## Proteins in spontaneously fermented faba bean protein isolate

A faba bean (Vicia faba) protein isolate was fermented spontaneously, relying only on the microbes naturally present rather than on an added starter culture. The whole fermented material was analysed, so it contains the plant's seed proteins alongside proteins from the native microbial population. Legumins (11S) and vicilins and convicilin (7S) are the main storage globulins of faba bean seeds.

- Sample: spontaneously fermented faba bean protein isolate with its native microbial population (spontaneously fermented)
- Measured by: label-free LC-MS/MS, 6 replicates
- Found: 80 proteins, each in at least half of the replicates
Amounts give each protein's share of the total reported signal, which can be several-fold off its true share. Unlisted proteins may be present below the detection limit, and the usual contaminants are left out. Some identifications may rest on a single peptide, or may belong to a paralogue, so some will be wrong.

| Rank | Gene or accession | Name | Organism | Amount (ppm) |
| --- | --- | --- | --- | --- |
| 1 | P08438 | Vicilin | Vicia faba | 400000 |
| 2 | LEB4 | Legumin type B | Vicia faba | 180000 |
| 3 | LeA2 | Legumin A2 primary translation product OS | Vicia faba | 160000 |
| 4 | cvc | Convicilin (Fragment) OS | Vicia faba | 100000 |
| 5 | LeA1 | N-terminal incomplete legumin A1 pre-pro-polypeptide (Fragment) OS | Vicia faba | 65000 |
| 6 | P13918 | Vicilin | Pisum sativum | 29000 |
| 7 | LEB2 | Legumin type B | Vicia faba | 20000 |
| 8 | P02871 | Favin | Vicia faba | 17000 |
| 9 | PHO1 | Alpha-1,4 glucan phosphorylase L isozyme, chloroplastic/amyloplastic | Vicia faba | 4300 |
| 10 | LEB6 | Legumin type B | Vicia faba | 4200 |
| 11 | LOC102592694 | Glyceraldehyde-3-phosphate dehydrogenase OS | Solanum tuberosum | 2300 |
| 12 | B3EWQ9 | Lectin alpha chain | Lablab purpureus | 1700 |
| 13 | H4.1 | Histone H4 | Phanerodontia chrysosporium | 1100 |
| 14 | PR | Chitinase OS | Vicia faba | 770 |
| 15 | O24534 | Elongation factor 1-alpha | Vicia faba | 650 |
| 16 | vcCyP | Peptidyl-prolyl cis-trans isomerase OS | Vicia faba | 550 |
| 17 | HYH03_000449 | Histone H4 OS | Edaphochlamys debaryana | 470 |
| 18 | P27481 | Linoleate 9S-lipoxygenase | Phaseolus vulgaris | 440 |
| 19 | His2A | Histone H2A | Rhynchosciara americana | 420 |
| 20 | P02264 | Histone H2A | Oncorhynchus mykiss | 420 |
| 21 | C0HJQ3 | Histone H2A | Acipenser gueldenstaedtii | 420 |
| 22 | Sl20.1shsp | 17.6 kD class I small heat shock protein OS | Solanum tuberosum | 290 |
| 23 | HSP70-1 | Heat shock 70 kDa protein 1 | Arabidopsis thaliana | 270 |
| 24 | atpA | ATP synthase subunit alpha OS | Vicia faba | 260 |
| 25 | P42653 | 14-3-3-like protein A | Vicia faba | 250 |
| 26 | SSB1 | Ribosome-associated molecular chaperone SSB | Candida glabrata | 220 |
| 27 | NliqN6_3989 | HATPase_c domain-containing protein OS | Naganishia liquefaciens | 190 |
| 28 | B0FFN6 | Heat shock protein Hsp20 OS | Oryza sativa | 180 |
| 29 | PSEUBRA_SCAF7g04639 | Succinyl-coa synthetase alpha subunit OS | Kalmanozyma brasiliensis | 180 |
| 30 | W97_08103 | Aldo-keto reductase AKR13 OS | Coniosporium apollinis | 140 |
| 31 | C5L36_0A12480 | Phosphoglycerate kinase OS | Pichia kudriavzevii | 120 |
| 32 | A0A0F7SJ49 | Class iii adh enzyme OS | Phaffia rhodozyma | 110 |
| 33 | LOX1 | Lipoxygenase OS | Vicia faba | 110 |
| 34 | AGPC | Glucose-1-phosphate adenylyltransferase small subunit 1, chloroplastic | Vicia faba | 110 |
| 35 | CANTEDRAFT_113889 | 40S ribosomal protein S23 OS | Candida tenuis | 94 |
| 36 | W97_02436 | Molecular chaperone HtpG OS | Coniosporium apollinis | 92 |
| 37 | HMPREF1120_07380 | Molecular chaperone HtpG OS | Exophiala dermatitidis | 88 |
| 38 | AB675_2688 | Heat shock-like protein OS | Cyphellophora attinorum | 88 |
| 39 | metE | 5-methyltetrahydropteroyltriglutamate--homocysteine methyltransferase | Marinobacter nauticus | 86 |
| 40 | RAN2 | GTP-binding nuclear protein Ran-2 | Arabidopsis thaliana | 81 |
| 41 | SEC4 | Ras-related protein SEC4 | Saccharomyces cerevisiae | 79 |
| 42 | RAN-A1 | GTP-binding nuclear protein Ran-A1 | Nicotiana tabacum | 79 |
| 43 | rpl35 | 60S ribosomal protein L35 OS | Solanum tuberosum | 67 |
| 44 | A0A5P2U673 |  |  | 61 |
| 45 | SAHH | Adenosylhomocysteinase | Solanum lycopersicum | 59 |
| 46 | RPL11A | Large ribosomal subunit protein uL5A | Saccharomyces cerevisiae | 59 |
| 47 | metE | 5-methyltetrahydropteroyltriglutamate--homocysteine methyltransferase | Thiobacillus denitrificans | 55 |
| 48 | DHAR1 | Glutathione S-transferase DHAR1, mitochondrial | Arabidopsis thaliana | 54 |
| 49 | pepc2 | Pepc2 protein (Phosphoenolpyruvate carboxylase protein) (Fragment) OS | Vicia faba | 52 |
| 50 | BTJ68_01752 | WW domain-containing protein OS | Hortaea werneckii | 50 |
| 51 | I2JW33 | Ribosomal protein s14 OS |  | 46 |
| 52 | GDI1 | Guanosine nucleotide diphosphate dissociation inhibitor 1 | Arabidopsis thaliana | 42 |
| 53 | FQR1 | NAD(P)H dehydrogenase (quinone) FQR1 | Arabidopsis thaliana | 40 |
| 54 | I9W82_000816 | GRX1 | Candida metapsilosis | 39 |
| 55 | K7W5S8 | Elongation factor 1-alpha-like protein OS | Solanum tuberosum | 39 |
| 56 | RPS3 | Small ribosomal subunit protein uS3 | Komagataella pastoris | 36 |
| 57 | P53537 | Alpha-glucan phosphorylase, H isozyme | Vicia faba | 35 |
| 58 | ypt-1 | GTP-binding protein ypt1 | Neurospora crassa | 35 |
| 59 | F5HHW9 | Uncharacterized protein OS |  | 27 |
| 60 | SEC4 | Ras-related protein SEC4 | Candida glabrata | 23 |
| 61 | A0A4S8SAE0 | Ras-domain-containing protein OS |  | 23 |
| 62 | LOC102580084 | 60S ribosomal protein L10 OS | Solanum tuberosum | 22 |
| 63 | Piso0_002624 | ATP synthase subunit beta OS | Pichia sorbitophila | 21 |
| 64 | PGDH | Phosphogluconate dehydrogenase (NADP(+)-dependent decarboxylating) (Fragment) OS | Vicia faba | 18 |
| 65 | HCBG_08711 | Actin | Ajellomyces capsulatus | 14 |
| 66 | K7VPG0 | Eukaryotic translation initiation factor 5A OS | Solanum tuberosum | 14 |
| 67 | H2Z065 | 78 kDa glucose-regulated protein OS | Ciona savignyi | 13 |
| 68 | SAR1A | Small COPII coat GTPase SAR1A | Brassica campestris | 12 |
| 69 | GNLVRS02_ARAD1D16896g | Glyceraldehyde-3-phosphate dehydrogenase OS | Blastobotrys adeninivorans | 11 |
| 70 | SAR1 | Small COPII coat GTPase SAR1 | Cryptococcus neoformans | 11 |
| 71 | sar1 | Small COPII coat GTPase sar1 | Aspergillus clavatus | 10 |
| 72 | F5HFS5 | AAA domain-containing protein OS |  | 8.5 |
| 73 | Cs1 | Cysteine synthase (Fragment) OS | Nicotiana plumbaginifolia | 7.2 |
| 74 | BSQ49_07235 | 6-phosphogluconate dehydrogenase decarboxylating OS | Liquorilactobacillus hordei | 7.1 |
| 75 | TRICI_004426 | AAA domain-containing protein OS | Trichomonascus ciferrii | 7 |
| 76 | PANT_8c00005 | AAA+-type ATPase OS | Pseudozyma antarctica | 5.7 |
| 77 | BTJ68_04950 | Putative 26S protease subunit rpt4 OS | Hortaea werneckii | 4.8 |
| 78 | psmC4 | 26S proteasome regulatory subunit 6B homolog | Dictyostelium discoideum | 4.7 |
| 79 | GPT1 | Glucose-6-phosphate/phosphate translocator 1, chloroplastic | Arabidopsis thaliana | 3.8 |
| 80 | A0A059PAV5 | Actin OS | Vicia faba | 3.2 |

The leading entries are faba bean storage globulins (vicilin, legumins A and B, convicilin), followed by the seed lectin favin. Lower in the list come many proteins matched to yeasts and other fungi, including a ribosome-associated SSB chaperone, HtpG-type Hsp90 chaperones and ribosomal proteins, which likely come from the fermenting community. Species assignments of these microbial proteins rest on sequence matches and may point to related organisms rather than the exact ones present.